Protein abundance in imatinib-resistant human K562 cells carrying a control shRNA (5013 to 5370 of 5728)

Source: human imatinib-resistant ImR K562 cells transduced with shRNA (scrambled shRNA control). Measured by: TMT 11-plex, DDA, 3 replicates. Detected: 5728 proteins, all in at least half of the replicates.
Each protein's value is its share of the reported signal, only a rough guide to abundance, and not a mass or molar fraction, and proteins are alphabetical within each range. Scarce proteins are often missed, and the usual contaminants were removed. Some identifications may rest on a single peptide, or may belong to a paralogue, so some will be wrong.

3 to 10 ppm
Symbol,Protein id
ATM,Q13315
ATP5PF,P18859
ATRX,P46100
CENPO,Q9BU64
CENPT,Q96BT3
CEP350,Q5VT06
CHST2,Q9Y4C5
CNNM4,Q6P4Q7
COX6A1,P12074
CSNK1G1,Q9HCP0
CT55,Q8WUE5
CYB5A,P00167
CYBC1,Q9BQA9
DCAF11,Q8TEB1
DENND4B,O75064
DOCK10,Q96BY6
DONSON,Q9NYP3
DPP8,Q6V1X1
DSCC1,Q9BVC3
FAM114A1,Q8IWE2
FBXL20,Q96IG2
FOXP4,Q8IVH2
GARRE1,O15063
GDPGP1,Q6ZNW5
GNPNAT1,Q96EK6
GPAM,Q9HCL2
GPS2,Q13227
HSD17B7,P56937
HSPA1L,P34931
INPP4A,Q96PE3
INTS15,Q96N11
IQCB1,Q15051
KDM5B,Q9UGL1
KIT,P10721
KLHDC10,Q6PID8
KMT5C,Q86Y97
KRIT1,O00522
LPIN2,Q92539
LRRC8C,Q8TDW0
LYSMD1,Q96S90
MAP2K3,P46734
MAP2K5,Q13163
MED28,Q9H204
METTL15,A6NJ78
MLXIP,Q9HAP2
MTA3,Q9BTC8
MTG2,Q9H4K7
MTMR10,Q9NXD2
NDOR1,Q9UHB4
NPAT,Q14207
NUBPL,Q8TB37
PACC1,Q9H813
PARP14,Q460N5
PCGF1,Q9BSM1
PIGW,Q7Z7B1
PKN3,Q6P5Z2
POC5,Q8NA72
PPP1R21,Q6ZMI0
RAD17,O75943
RECQL4,O94761
RHCE,P18577
RNF168,Q8IYW5
SCAP,Q12770
SCLT1,Q96NL6
SHPRH,Q149N8
SIPA1L1,O43166
SNRNP48,Q6IEG0
SPECC1,Q5M775
SPICE1,Q8N0Z3
ST6GAL1,P15907
STIL,Q15468
STK17A,Q9UEE5
TBC1D14,Q9P2M4
TBC1D31,Q96DN5
TDRKH,Q9Y2W6
TEDC1,Q86SX3
TMEM131,Q92545
TMEM168,Q9H0V1
TRIM41,Q8WV44
TTC33,Q6PID6
UBE2R2,Q712K3
YBX3,P16989
YIPF3,Q9GZM5
ZC2HC1A,Q96GY0
ZCCHC9,Q8N567
ZNF644,Q9H582

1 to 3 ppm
Gene,Protein id
ABCD4,O14678
ABHD6,Q9BV23
ACAD11,Q709F0
ACTR8,Q9H981
ACVR1,Q04771
ADCY7,P51828
ADSS1,Q8N142
AGAP1,Q9UPQ3
AHSP,Q9NZD4
ALG13,Q9NP73
ALG3,Q92685
ALKBH2,Q6NS38
ALKBH8,Q96BT7
ANGEL2,Q5VTE6
ANKRD16,Q6P6B7
AP1G2,O75843
AP5Z1,O43299
APEX2,Q9UBZ4
APLP2,Q06481
APOBEC3C,Q9NRW3
ARF3,P61204
ARHGAP10,A1A4S6
ARHGAP11A,Q6P4F7
ARHGAP22,Q7Z5H3
ARHGEF18,Q6ZSZ5
ARMC9,Q7Z3E5
ATG2B,Q96BY7
ATG4A,Q8WYN0
ATG4C,Q96DT6
ATPAF2,Q8N5M1
B3GALT6,Q96L58
BCL2L2,Q92843
BRCA1,P38398
BRCA2,P51587
BRF2,Q9HAW0
BRIP1,Q9BX63
BRMS1L,Q5PSV4
CA2,P00918
CAMK1,Q14012
CBLL1,Q75N03
CBR4,Q8N4T8
CBX4,O00257
CCDC14,Q49A88
CCNC,P24863
CDC42BPG,Q6DT37
CDCA7L,Q96GN5
CDCP1,Q9H5V8
CDKN1C,P49918
CENPL,Q8N0S6
CEP152,O94986
CEP76,Q8TAP6
CEP83,Q9Y592
CFAP97,Q9P2B7
CLIP2,Q9UDT6
CLK4,Q9HAZ1
CNNM3,Q8NE01
COQ8B,Q96D53
COX14,Q96I36
CPEB4,Q17RY0
CPED1,A4D0V7
CPNE8,Q86YQ8
CPQ,Q9Y646
CPS1,P31327
CRBN,Q96SW2
CTNNAL1,Q9UBT7
CTU1,Q7Z7A3
CYB561,P49447
DAAM1,Q9Y4D1
DCAF4,Q8WV16
DENND5A,Q6IQ26
DENND6A,Q8IWF6
DGKZ,Q13574
DNAJC30,Q96LL9
DNAL4,O96015
DOK2,O60496
DOLPP1,Q86YN1
DPY19L3,Q6ZPD9
DSP,P15924
ELMO1,Q92556
ELOVL7,A1L3X0
EME1,Q96AY2
EMSY,Q7Z589
EOGT,Q5NDL2
ESCO1,Q5FWF5
EVL,Q9UI08
F13A1,P00488
FAM193A,P78312
FAM83H,Q6ZRV2
FANCG,O15287
FASTKD3,Q14CZ7
FBRS,Q9HAH7
FBXL19,Q6PCT2
FDX1,P10109
FEZ2,Q9UHY8
FHIP1B,Q8N612
FHIP2B,Q86V87
FIG4,Q92562
FMNL3,Q8IVF7
FRA10AC1,Q70Z53
FUT11,Q495W5
GALNT11,Q8NCW6
GBA2,Q9HCG7
GET1,O00258
GLRX5,Q86SX6
GTPBP8,Q8N3Z3
HASPIN,Q8TF76
HCFC2,Q9Y5Z7
HDHD3,Q9BSH5
HMGN3,Q15651
HPS1,Q92902
HPS5,Q9UPZ3
HPS6,Q86YV9
HSCB,Q8IWL3
HYCC2,Q8IXS8
ICAM5,Q9UMF0
IFNGR1,P15260
IFT172,Q9UG01
IFT56,A0AVF1
IL18R1,Q13478
IMMP1L,Q96LU5
INIP,Q9NRY2
INTS6L,Q5JSJ4
IP6K1,Q92551
ITM2C,Q9NQX7
KATNB1,Q9BVA0
KDM4A,O75164
KIFAP3,Q92845
KLHL18,O94889
KLHL20,Q9Y2M5
KLHL36,Q8N4N3
KPTN,Q9Y664
LDLR,P01130
LGALS3,P17931
LGALSL,Q3ZCW2
LRIG2,O94898
LRR1,Q96L50
MAD2L1BP,Q15013
MAD2L2,Q9UI95
MALSU1,Q96EH3
MAP3K1,Q13233
MAST3,O60307
MBOAT1,Q6ZNC8
MEAK7,Q6P9B6
MECR,Q9BV79
MEF2C,Q06413
MGST1,P10620
MIB2,Q96AX9
MOCS2,O96007
MSL3,Q8N5Y2
MT-ND4,P03905
MTG1,Q9BT17
MTMR4,Q9NYA4
MYB,P10242
MZT2A,Q6P582
NAB1,Q13506
NAT9,Q9BTE0
NDUFAF1,Q9Y375
NEURL4,Q96JN8
NSMAF,Q92636
NUDT2,P50583
OPA3,Q9H6K4
OTC,P00480
OVCA2,Q8WZ82
OXR1,Q8N573
PABIR1,Q96E09
PACS2,Q86VP3
PAK1,Q13153
PALS1,Q8N3R9
PANK2,Q9BZ23
PANK3,Q9H999
PDSS1,Q5T2R2
PDSS2,Q86YH6
PEX13,Q92968
PHF1,O43189
PHF20L1,A8MW92
PHLDA2,Q53GA4
PIGO,Q8TEQ8
PIK3CA,P42336
PIWIL4,Q7Z3Z4
PLA2G15,Q8NCC3
PLPP6,Q8IY26
PNMA8B,Q9ULN7
PODXL2,Q9NZ53
POF1B,Q8WVV4
PPP2CB,P62714
PRELID1,Q9Y255
PRKD3,O94806
PROKR1,Q8TCW9
PTDSS2,Q9BVG9
PTS,Q03393
PUS3,Q9BZE2
QSOX1,O00391
RABAC1,Q9UI14
RAD51C,O43502
RAPGEF1,Q13905
RASAL2,Q9UJF2
RASSF1,Q9NS23
RAVER2,Q9HCJ3
RBM18,Q96H35
RBMX2,Q9Y388
REEP3,Q6NUK4
RESF1,Q9HCM1
RETSAT,Q6NUM9
RING1,Q06587
RINL,Q6ZS11
RIPK2,O43353
RMDN2,Q96LZ7
RMND5B,Q96G75
RNF149,Q8NC42
RNF169,Q8NCN4
RPS6KA5,O75582
SDHAF3,Q9NRP4
SERINC3,Q13530
SFR1,Q86XK3
SLC25A30,Q5SVS4
SLC25A51,Q9H1U9
SLC39A1,Q9NY26
SLC9A1,P19634
SLU7,O95391
SNX13,Q9Y5W8
SPDL1,Q96EA4
SPPL2B,Q8TCT7
SPRY4,Q9C004
STK25,O00506
SYNE1,Q8NF91
TAB3,Q8N5C8
TANC2,Q9HCD6
TARBP1,Q13395
TCHP,Q9BT92
TCP11L1,Q9NUJ3
TGFBR3,Q03167
TIGD1,Q96MW7
TMED1,Q13445
TMEM126B,Q8IUX1
TMEM147,Q9BVK8
TMEM259,Q4ZIN3
TMEM63A,O94886
TNKS,O95271
TPRG1L,Q5T0D9
TPST2,O60704
TRAF3IP1,Q8TDR0
TRAM2,Q15035
TRHDE,Q9UKU6
TRIM21,P19474
TRPM7,Q96QT4
TRPT1,Q86TN4
TSC1,Q92574
TSSK4,Q6SA08
TSTD2,Q5T7W7
TTC28,Q96AY4
TTPAL,Q9BTX7
TUBE1,Q9UJT0
TUBGCP6,Q96RT7
TUSC2,O75896
UEVLD,Q8IX04
UQCC6,Q69YU5
VANGL1,Q8TAA9
VANGL2,Q9ULK5
VHL,P40337
VMP1,Q96GC9
WDR47,O94967
ZBTB40,Q9NUA8
ZBTB45,Q96K62
ZCCHC10,Q8TBK6
ZDHHC3,Q9NYG2
ZFP36L1,Q07352
ZFYVE26,Q68DK2
ZMYND11,Q15326
ZNF195,O14628
ZNF254,O75437
ZNF579,Q8NAF0
ZNF672,Q499Z4